Actin-related protein 2 (ACTR2), Equus caballus

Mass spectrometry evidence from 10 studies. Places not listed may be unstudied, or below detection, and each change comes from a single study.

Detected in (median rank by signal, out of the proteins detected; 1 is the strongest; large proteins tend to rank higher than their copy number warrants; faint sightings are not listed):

  myofibroblasts  rank 210 of 3200 (1 study)
  superficial digital flexor tendon  rank 270 of 4600 (1 study)
  common digital extensor tendon  rank 260 of 3800 (1 study)
  deep digital flexor tendon  rank 270 of 3900 (1 study)
  articular cartilage  rank 440 of 3000 (1 study)
  dental pulp  rank 260 of 880 (1 study)
  right atrium  rank 660 of 3900 (2 studies, 440 to 880)
  endometrium  rank 490 of 2000 (1 study)
  yolk sac fluid  rank 320 of 660 (1 study)
  left ventricle  rank 780 of 3600 (2 studies, 550 to 1000)
  right ventricle  rank 990 of 4600 (1 study)
  synovial fluid  rank 380 of 670 (1 study)
  left atrium  rank 1200 of 3100 (3 studies, 500 to 1200)